Os07g0516200 Os07g0516200 protein in Oryza sativa [Q8H4B9]

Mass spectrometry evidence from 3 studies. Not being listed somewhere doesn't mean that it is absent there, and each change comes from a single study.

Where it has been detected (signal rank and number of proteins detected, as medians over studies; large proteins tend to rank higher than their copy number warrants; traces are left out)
  shoot (Oryza sativa with Rhizoctonia solani) — rank 410 of 4300 (1 study)
  shoot — rank 640 of 4300 (1 study)
  leaf (Oryza sativa with Schizotetranychus oryzae) — rank 280 of 510 (1 study)
  leaf — rank 1600 of 3300 (2 studies, 320 to 3000)